Title: Tc00.1047053509997.30 (Tryparedoxin, putative), Trypanosoma cruzi

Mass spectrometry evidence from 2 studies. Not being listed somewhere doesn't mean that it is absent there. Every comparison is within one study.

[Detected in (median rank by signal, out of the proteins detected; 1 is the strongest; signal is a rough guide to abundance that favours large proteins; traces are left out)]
• epimastigotes	no. 55 of 7500 (1 study)
• amastigotes	no. 53 of 4700 (1 study)
• cultured cells	no. 37 of 1900 (1 study)
• trypomastigotes	no. 50 of 3400 (1 study)
• cultured cells	no. 73 of 1900 (1 study)